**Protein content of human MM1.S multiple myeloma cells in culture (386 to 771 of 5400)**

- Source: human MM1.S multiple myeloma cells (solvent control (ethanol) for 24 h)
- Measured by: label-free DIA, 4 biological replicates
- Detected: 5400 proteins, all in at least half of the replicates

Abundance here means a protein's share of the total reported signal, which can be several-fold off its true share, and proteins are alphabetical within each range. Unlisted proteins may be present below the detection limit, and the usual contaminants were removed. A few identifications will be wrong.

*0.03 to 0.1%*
Gene	Protein
ACP1	Low molecular weight phosphotyrosine protein phosphatase
AKR1B1	Aldo-keto reductase family 1 member B1
APRT	Adenine phosphoribosyltransferase
BACC1	BPTF-associated chromatin complex component 1
CAP1	Adenylyl cyclase-associated protein 1
CASP3	Caspase-3
CHMP4B	Charged multivesicular body protein 4b
COPA	Coatomer subunit alpha
DDX17	Probable ATP-dependent RNA helicase DDX17
DDX3X	ATP-dependent RNA helicase DDX3X
DDX6	Probable ATP-dependent RNA helicase DDX6
DHPS	Deoxyhypusine synthase
EIF4B	Eukaryotic translation initiation factor 4B
ENO2	Gamma-enolase
ETF1	Eukaryotic peptide chain release factor subunit 1
F11R	Junctional adhesion molecule A
FKBP1A	Peptidyl-prolyl cis-trans isomerase FKBP1A
FUBP1	Far upstream element-binding protein 1
G3BP1	Ras GTPase-activating protein-binding protein 1
GOT1	Aspartate aminotransferase, cytoplasmic
GSR	Glutathione reductase, mitochondrial
HLA-A	HLA class I histocompatibility antigen, A alpha chain
HNRNPAB	Heterogeneous nuclear ribonucleoprotein A/B
HNRNPDL	Heterogeneous nuclear ribonucleoprotein D-like
LASP1	LIM and SH3 domain protein 1
LRRC59	Leucine-rich repeat-containing protein 59
LTA4H	Leukotriene A-4 hydrolase
MAT2A	S-adenosylmethionine synthase isoform type-2
MCM7	DNA replication licensing factor MCM7
MRPL11	Large ribosomal subunit protein uL11m
NDUFS3	NADH dehydrogenase [ubiquinone] iron-sulfur protein 3, mitochondrial
PBXIP1	Pre-B-cell leukemia transcription factor-interacting protein 1
PDHB	Pyruvate dehydrogenase E1 component subunit beta, mitochondrial
PSD4	PH and SEC7 domain-containing protein 4
PTMA	Prothymosin alpha
QARS1	Glutamine--tRNA ligase
RAB11B	Ras-related protein Rab-11B
RAD23B	UV excision repair protein RAD23 homolog B
RAP1B/RAP1A	Ras-related protein Rap-1b
RPL18A	Large ribosomal subunit protein eL20
RPL36	Large ribosomal subunit protein eL36
RUVBL2	RuvB-like 2
SAFB	Scaffold attachment factor B1
SFXN1	Sideroflexin-1
SH3GLB1	Endophilin-B1
SQOR	Sulfide:quinone oxidoreductase, mitochondrial
SRRM2	Serine/arginine repetitive matrix protein 2
TCP1	T-complex protein 1 subunit alpha
TFRC	Transferrin receptor protein 1
TIMM13	Mitochondrial import inner membrane translocase subunit Tim13
TPM2/TPM4	Tropomyosin beta chain
TRMT112	Multifunctional methyltransferase subunit TRM112-like protein
U2AF2	Splicing factor U2AF 65 kDa subunit
YWHAQ	14-3-3 protein theta

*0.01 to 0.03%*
Gene	Name
AARS1	Alanine--tRNA ligase, cytoplasmic
ACADM	Medium-chain specific acyl-CoA dehydrogenase, mitochondrial
ACIN1	Apoptotic chromatin condensation inducer in the nucleus
ACLY	ATP-citrate synthase
ACOT7	Cytosolic acyl coenzyme A thioester hydrolase
ACSL3	Fatty acid CoA ligase Acsl3
ADAR	Double-stranded RNA-specific adenosine deaminase
ADSS2	Adenylosuccinate synthetase isozyme 2
AHSA1	Activator of 90 kDa heat shock protein ATPase homolog 1
AIFM1	Apoptosis-inducing factor 1, mitochondrial
AIMP1	Aminoacyl tRNA synthase complex-interacting multifunctional protein 1
AIP	AH receptor-interacting protein
AK2	Adenylate kinase 2, mitochondrial
AK3	GTP:AMP phosphotransferase AK3, mitochondrial
ALDH18A1	Delta-1-pyrroline-5-carboxylate synthase
ALDH3A2	Aldehyde dehydrogenase family 3 member A2
ALDH5A1	Succinate-semialdehyde dehydrogenase, mitochondrial
ALDH9A1	4-trimethylaminobutyraldehyde dehydrogenase
ALYREF	THO complex subunit 4
ANP32B	Acidic leucine-rich nuclear phosphoprotein 32 family member B
AP1G1	AP-1 complex subunit gamma-1
APEH	Acylamino-acid-releasing enzyme
API5	Apoptosis inhibitor 5
ARHGAP45	Rho GTPase-activating protein 45
ARHGEF2	Rho guanine nucleotide exchange factor 2
ARL8A/ARL8B	ADP-ribosylation factor-like protein 8A
ARPC1B	Actin-related protein 2/3 complex subunit 1B
ARPC2	Actin-related protein 2/3 complex subunit 2
ARPC5L	Actin-related protein 2/3 complex subunit 5-like protein
ASAH1	Acid ceramidase
ATOX1	Copper transport protein ATOX1
ATP1A1	Sodium/potassium-transporting ATPase subunit alpha-1
ATP5MF	ATP synthase F(0) complex subunit f, mitochondrial
ATP5PD	ATP synthase peripheral stalk subunit d, mitochondrial
ATP6V0A1	V-type proton ATPase 116 kDa subunit a 1
ATP6V1A	V-type proton ATPase catalytic subunit A
ATP6V1B2	V-type proton ATPase subunit B, brain isoform
ATP6V1E1	V-type proton ATPase subunit E 1
BAG5	BAG family molecular chaperone regulator 5
BAX	Apoptosis regulator BAX
BCLAF1	Bcl-2-associated transcription factor 1
BDH1	D-beta-hydroxybutyrate dehydrogenase, mitochondrial
BLVRA	Biliverdin reductase A
BLVRB	Flavin reductase (NADPH)
BOLA2	BolA-like protein 2
BSG	Basigin
BZW2	eIF5-mimic protein 1
CAND1	Cullin-associated NEDD8-dissociated protein 1
CAPN1	Calpain-1 catalytic subunit
CAPN2	Calpain-2 catalytic subunit
CAPRIN1	Caprin-1
CAPZA1	F-actin-capping protein subunit alpha-1
CBR1	Carbonyl reductase [NADPH] 1
CBX3	Chromobox protein homolog 3
CCT6B	T-complex protein 1 subunit zeta-2
CD74	HLA class II histocompatibility antigen gamma chain
CDC37	Hsp90 co-chaperone Cdc37
CDK11B/CDK11A	Cyclin-dependent kinase 11B
CELF2	CUGBP Elav-like family member 2
CHMP2A	Charged multivesicular body protein 2a
CKAP4	Cytoskeleton-associated protein 4
CLPP	ATP-dependent Clp protease proteolytic subunit, mitochondrial
CLTA	Clathrin light chain A
CMPK1	UMP-CMP kinase
CNN2	Calponin-2
COPG1	Coatomer subunit gamma-1
CORO7	Coronin-7
COX4I1	Cytochrome c oxidase subunit 4 isoform 1, mitochondrial
COX5B	Cytochrome c oxidase subunit 5B, mitochondrial
CRKL	Crk-like protein
CS	Citrate synthase, mitochondrial
CSDE1	Cold shock domain-containing protein E1
CTPS1	CTP synthase 1
CUTA	Protein CutA
CZIB	CXXC motif containing zinc binding protein
DAZAP1	DAZ-associated protein 1
DCTN2	Dynactin subunit 2
DDX21	Nucleolar RNA helicase 2
DDX42	ATP-dependent RNA helicase DDX42
DDX46	Probable ATP-dependent RNA helicase DDX46
DEK	Protein DEK
DHX15	ATP-dependent RNA helicase DHX15
DHX9	ATP-dependent RNA helicase A
DLD	Dihydrolipoyl dehydrogenase, mitochondrial
DNAJB11	DnaJ homolog subfamily B member 11
DNAJC3	DnaJ homolog subfamily C member 3
DUT	Deoxyuridine 5'-triphosphate nucleotidohydrolase, mitochondrial
ECI1	Enoyl-CoA delta isomerase 1, mitochondrial
EFTUD2	116 kDa U5 small nuclear ribonucleoprotein component
EIF2S1	Eukaryotic translation initiation factor 2 subunit 1
EIF2S3	Eukaryotic translation initiation factor 2 subunit 3
EIF3A	Eukaryotic translation initiation factor 3 subunit A
EIF3J	Eukaryotic translation initiation factor 3 subunit J
EIF3K	Eukaryotic translation initiation factor 3 subunit K
EIF5B	Eukaryotic translation initiation factor 5B
EML4	Echinoderm microtubule-associated protein-like 4
FARSB	Phenylalanine--tRNA ligase beta subunit
FERMT3	Fermitin family homolog 3
FH	Fumarate hydratase, mitochondrial
FKBP2	Peptidyl-prolyl cis-trans isomerase FKBP2
FLNA	Filamin-A
FMNL1	Formin-like protein 1
GALNT2	Polypeptide N-acetylgalactosaminyltransferase 2
GART	Trifunctional purine biosynthetic protein adenosine-3
GATD3	Glutamine amidotransferase-like class 1 domain-containing protein 3, mitochondrial
GET3	ATPase GET3
GFM1	Elongation factor G, mitochondrial
GFPT1	Glutamine--fructose-6-phosphate aminotransferase [isomerizing] 1
GLRX3	Glutaredoxin-3
GLS	Glutaminase kidney isoform, mitochondrial
GLUD1	Glutamate dehydrogenase 1, mitochondrial
GMFG	Glia maturation factor gamma
GMPPB	Mannose-1-phosphate guanylyltransferase catalytic subunit beta
GMPS	GMP synthase [glutamine-hydrolyzing]
GNB1	Guanine nucleotide-binding protein G(I)/G(S)/G(T) subunit beta-1
GNPDA1	Glucosamine-6-phosphate deaminase 1
GSTK1	Glutathione S-transferase kappa 1
HADHA	Trifunctional enzyme subunit alpha, mitochondrial
HADHB	Trifunctional enzyme subunit beta, mitochondrial
HARS1	Histidine--tRNA ligase, cytoplasmic
HAUS6	HAUS augmin-like complex subunit 6
HCFC1	Host cell factor 1
HNRNPH1	Heterogeneous nuclear ribonucleoprotein H
HNRNPUL2	Heterogeneous nuclear ribonucleoprotein U-like protein 2
HP1BP3	Heterochromatin protein 1-binding protein 3
HSD17B12	Very-long-chain 3-oxoacyl-CoA reductase
HSD17B4	Peroxisomal multifunctional enzyme type 2
HSPA4	Heat shock 70 kDa protein 4
HSPA4L	Heat shock 70 kDa protein 4L
HSPH1	Heat shock protein 105 kDa
IARS1	Isoleucine--tRNA ligase, cytoplasmic
IDH1	Isocitrate dehydrogenase [NADP] cytoplasmic
IDH3A	Isocitrate dehydrogenase [NAD] subunit alpha, mitochondrial
IGF2BP2	Insulin-like growth factor 2 mRNA-binding protein 2
IL16	Pro-interleukin-16
IMMT	MICOS complex subunit MIC60
IRF4	Interferon regulatory factor 4
KHDRBS1	KH domain-containing, RNA-binding, signal transduction-associated protein 1
KPNB1	Importin subunit beta-1
LARS1	Leucine--tRNA ligase, cytoplasmic
LETM1	Mitochondrial proton/calcium exchanger protein
LMNB2	Lamin-B2
LONP1	Lon protease homolog, mitochondrial
LPXN	Leupaxin
LRRC47	Leucine-rich repeat-containing protein 47
LSM7	U6 snRNA-associated Sm-like protein LSm7
LSP1	Lymphocyte-specific protein 1
LSS	Lanosterol synthase
LYPLA1	Acyl-protein thioesterase 1
MACF1	Microtubule-actin cross-linking factor 1, isoforms 1/2/3/4/5
MAP4	Microtubule-associated protein 4
MAT2B	Methionine adenosyltransferase 2 subunit beta
MATR3	Matrin-3
MCM2	DNA replication licensing factor MCM2
MCM4	DNA replication licensing factor MCM4
MCM5	DNA replication licensing factor MCM5
ME2	NAD-dependent malic enzyme, mitochondrial
MEA1	Male-enhanced antigen 1
METAP1	Methionine aminopeptidase 1
MRPL19	Large ribosomal subunit protein bL19m
MRPL50	Large ribosomal subunit protein mL50
MTA2	Metastasis-associated protein MTA2
MTHFD1	C-1-tetrahydrofolate synthase, cytoplasmic
MTHFD2	Bifunctional methylenetetrahydrofolate dehydrogenase/cyclohydrolase, mitochondrial
MTPN	Myotrophin
MVP	Major vault protein
NAA10	N-alpha-acetyltransferase 10
NAGK	N-acetyl-D-glucosamine kinase
NAMPT	Nicotinamide phosphoribosyltransferase
NANS	N-acetylneuraminate-9-phosphate synthase
NARS1	Asparagine--tRNA ligase, cytoplasmic
NAXE	NAD(P)H-hydrate epimerase
NDUFA13	NADH dehydrogenase [ubiquinone] 1 alpha subcomplex subunit 13
NDUFA2	NADH dehydrogenase [ubiquinone] 1 alpha subcomplex subunit 2
NDUFA5	NADH dehydrogenase [ubiquinone] 1 alpha subcomplex subunit 5
NDUFAF2	NADH dehydrogenase [ubiquinone] 1 alpha subcomplex assembly factor 2
NDUFB10	NADH dehydrogenase [ubiquinone] 1 beta subcomplex subunit 10
NDUFS8	NADH dehydrogenase [ubiquinone] iron-sulfur protein 8, mitochondrial
NDUFV2	NADH dehydrogenase [ubiquinone] flavoprotein 2, mitochondrial
NEDD8	Ubiquitin-like protein NEDD8
NOP2	28S rRNA (cytosine(4447)-C(5))-methyltransferase
NOP56	Nucleolar protein 56
NOP58	Nucleolar protein 58
NR2C2	Nuclear receptor subfamily 2 group C member 2
NSFL1C	NSFL1 cofactor p47
NUDC	Nuclear migration protein nudC
NUDT5	ADP-sugar pyrophosphatase
NUTF2	Nuclear transport factor 2
NXF1	Nuclear RNA export factor 1
OLA1	Obg-like ATPase 1
PABPC1/PABPC3	Polyadenylate-binding protein 1
PAFAH1B3	Platelet-activating factor acetylhydrolase IB subunit alpha1
PAICS	Bifunctional phosphoribosylaminoimidazole carboxylase/phosphoribosylaminoimidazole succinocarboxamide synthetase
PCF11	Pre-mRNA cleavage complex 2 protein Pcf11
PCYT1A	Choline-phosphate cytidylyltransferase A
PDCD10	Programmed cell death protein 10
PDHA1	Pyruvate dehydrogenase E1 component subunit alpha, somatic form, mitochondrial
PEBP1	Phosphatidylethanolamine-binding protein 1
PFDN1	Prefoldin subunit 1
PFDN6	Prefoldin subunit 6
PFKL	ATP-dependent 6-phosphofructokinase, liver type
PGRMC2	Membrane-associated progesterone receptor component 2
PI4K2A	Phosphatidylinositol 4-kinase type 2-alpha
PNN	Pinin
PPIH	Peptidyl-prolyl cis-trans isomerase H
PPP1R12A	Protein phosphatase 1 regulatory subunit 12A
PPP2R1A	Serine/threonine-protein phosphatase 2A 65 kDa regulatory subunit A alpha isoform
PQBP1	Polyglutamine-binding protein 1
PRKDC	DNA-dependent protein kinase catalytic subunit
PRPF19	Pre-mRNA-processing factor 19
PSMA2	Proteasome subunit alpha type-2
PSMA4	Proteasome subunit alpha type-4
PSMA5	Proteasome subunit alpha type-5
PSMB6	Proteasome subunit beta type-6
PSMC2	26S proteasome regulatory subunit 7
PSMC3	26S proteasome regulatory subunit 6A
PSMC4	26S proteasome regulatory subunit 6B
PSMD11	26S proteasome non-ATPase regulatory subunit 11
PSMD13	26S proteasome non-ATPase regulatory subunit 13
PSMD6	26S proteasome non-ATPase regulatory subunit 6
PSMD7	26S proteasome non-ATPase regulatory subunit 7
PSMD9	26S proteasome non-ATPase regulatory subunit 9
PTBP1	Polypyrimidine tract-binding protein 1
PTK2B	Protein-tyrosine kinase 2-beta
PTPN6	Tyrosine-protein phosphatase non-receptor type 6
PTPN7	Tyrosine-protein phosphatase non-receptor type 7
PUF60	Poly(U)-binding-splicing factor PUF60
RAB6A	Ras-related protein Rab-6A
RAB7A	Ras-related protein Rab-7a
RAB8A	Ras-related protein Rab-8A
RAB9A	Ras-related protein Rab-9A
RAC1	Ras-related C3 botulinum toxin substrate 1
RAD18	E3 ubiquitin-protein ligase RAD18
RAD23A	UV excision repair protein RAD23 homolog A
RARS1	Arginine--tRNA ligase, cytoplasmic
RASAL3	RAS protein activator like-3
RBM3	RNA-binding protein 3
RBM39	RNA-binding protein 39
RCC2	Protein RCC2
RNPS1	RNA-binding protein with serine-rich domain 1
RPA3	Replication protein A 14 kDa subunit
RPL28	Large ribosomal subunit protein eL28
RPL32	Large ribosomal subunit protein eL32
RPL38	Large ribosomal subunit protein eL38
RPL5	Large ribosomal subunit protein uL18
RPL9	Large ribosomal subunit protein uL6
RPS15	Small ribosomal subunit protein uS19
RPS27/RPS27L	Small ribosomal subunit protein eS27
RRM2	Ribonucleoside-diphosphate reductase subunit M2
RRP9	U3 small nucleolar RNA-interacting protein 2
RSL1D1	Ribosomal L1 domain-containing protein 1
RUVBL1	RuvB-like 1
SAE1	SUMO-activating enzyme subunit 1
SAP18	Histone deacetylase complex subunit SAP18
SARNP	SAP domain-containing ribonucleoprotein
SCP2	Sterol carrier protein 2
SDC1	Syndecan-1
SDHA	Succinate dehydrogenase [ubiquinone] flavoprotein subunit, mitochondrial
SDHB	Succinate dehydrogenase [ubiquinone] iron-sulfur subunit, mitochondrial
SEC22B	Vesicle-trafficking protein SEC22b
SEC31A	Protein transport protein Sec31A
SEMA4A	Semaphorin-4A
SEPTIN1	Septin-1
SEPTIN9	Septin-9
SERBP1	SERPINE1 mRNA-binding protein 1
SF1	Splicing factor 1
SF3B3	Splicing factor 3B subunit 3
SKP1	S-phase kinase-associated protein 1
SLC25A6	ADP/ATP translocase 3
SLIRP	SRA stem-loop-interacting RNA-binding protein, mitochondrial
SNRPA	U1 small nuclear ribonucleoprotein A
SNRPD1	Small nuclear ribonucleoprotein Sm D1
SNRPD2	Small nuclear ribonucleoprotein Sm D2
SON	Protein SON
SPCS3	Signal peptidase complex subunit 3
SPTAN1	Spectrin alpha chain, non-erythrocytic 1
SPTBN1	Spectrin beta chain, non-erythrocytic 1
SRM	Spermidine synthase
SRPRA	Signal recognition particle receptor subunit alpha
SRRT	Serrate RNA effector molecule homolog
SRSF10	Serine/arginine-rich splicing factor 10
SRSF11	Serine/arginine-rich splicing factor 11
SRSF6	Serine/arginine-rich splicing factor 6
SSB	Lupus La protein
SSRP1	FACT complex subunit SSRP1
SUCLG1	Succinate--CoA ligase [ADP/GDP-forming] subunit alpha, mitochondrial
SUCLG2	Succinate--CoA ligase [GDP-forming] subunit beta, mitochondrial
SUMO1	Small ubiquitin-related modifier 1
SUPT16H	FACT complex subunit SPT16
TAPBP	Tapasin
TARS1	Threonine--tRNA ligase 1, cytoplasmic
THRAP3	Thyroid hormone receptor-associated protein 3
TKFC	Triokinase/FMN cyclase
TLN1	Talin-1
TMOD3	Tropomodulin-3
TMSB4X	Thymosin beta-4
TMT1A	Thiol S-methyltransferase TMT1A
TOMM22	Mitochondrial import receptor subunit TOM22 homolog
TOP1	DNA topoisomerase 1
TPD52L2	Tumor protein D54
TPP2	Tripeptidyl-peptidase 2
TPR	Nucleoprotein TPR
TPT1	Translationally-controlled tumor protein
TRA2B	Transformer-2 protein homolog beta
TSTD1	Thiosulfate:glutathione sulfurtransferase
TTC1	Tetratricopeptide repeat protein 1
TUBAL3/TUBA4A/TUBA1C/…	Tubulin alpha chain-like 3
TUT4	Terminal uridylyltransferase 4
U2AF1	Splicing factor U2AF 35 kDa subunit
UBE2D3	Ubiquitin-conjugating enzyme E2 D3
UBE2I	SUMO-conjugating enzyme UBC9
UBE2L3	Ubiquitin-conjugating enzyme E2 L3
UBE2M	NEDD8-conjugating enzyme Ubc12
UBTF	Nucleolar transcription factor 1
UFC1	Ubiquitin-fold modifier-conjugating enzyme 1
UFM1	Ubiquitin-fold modifier 1
UGP2	UTP--glucose-1-phosphate uridylyltransferase
UQCRC1	Cytochrome b-c1 complex subunit 1, mitochondrial
UQCRFS1	Cytochrome b-c1 complex subunit Rieske, mitochondrial
VAPA	Vesicle-associated membrane protein-associated protein A
VBP1	Prefoldin subunit 3
VDAC3	Non-selective voltage-gated ion channel VDAC3
WAPL	Wings apart-like protein homolog
WIPF1	WAS/WASL-interacting protein family member 1
YARS1	Tyrosine--tRNA ligase, cytoplasmic
YBX1	Y-box-binding protein 1
YWHAB	14-3-3 protein beta/alpha
YWHAE	14-3-3 protein epsilon
YWHAH	14-3-3 protein eta
ZMPSTE24	CAAX prenyl protease 1 homolog
ZNF207	BUB3-interacting and GLEBS motif-containing protein ZNF207
ZNRD2	Protein ZNRD2